ST1A5, cDNA FLJ37450 fis, clone BRAWH2010354, highly similar to Monoamine-sulfating phenol sulfotransferase (EC 2.8.2.1), Homo sapiens

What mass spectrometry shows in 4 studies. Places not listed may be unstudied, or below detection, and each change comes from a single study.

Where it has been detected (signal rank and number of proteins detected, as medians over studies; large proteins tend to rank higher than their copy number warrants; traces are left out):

colon mucosa	#620 of 3100 (2 studies, 350 to 880)
GAMG cells	#2100 of 6600 (1 study)
LNCaP cells	#3000 of 6300 (1 study)

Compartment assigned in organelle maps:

cytosol	HEK293 cells

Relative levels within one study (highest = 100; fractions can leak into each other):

HepG2 cells 100, MCF7 cells 10, A549 cells 9, HEK293 cells 5, down to RKO cells 1